Title: LOC100306570 (Glutathione peroxidase), Glycine max [C6SZX7]

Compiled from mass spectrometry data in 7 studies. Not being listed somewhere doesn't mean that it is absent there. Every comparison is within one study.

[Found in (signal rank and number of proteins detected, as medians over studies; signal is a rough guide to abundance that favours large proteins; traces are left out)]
- seed | #69 of 3500 (1 study)
- alternative protein food | #88 of 4300 (1 study)
- tofu | #62 of 1300 (1 study)
- radicle | #140 of 3100 (1 study)
- miso (microbial community with Glycine max) | #120 of 1200 (1 study)
- tempeh (microbial community with Glycine max) | #120 of 1100 (1 study)
- leaf | #2400 of 4500 (2 studies, 440 to 4400)

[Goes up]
- first trifoliate leaves of soybean (Williams 82) seedlings grown hydroponically | low phosphate vs high phosphate | quantified only in Low phosphate (n=3)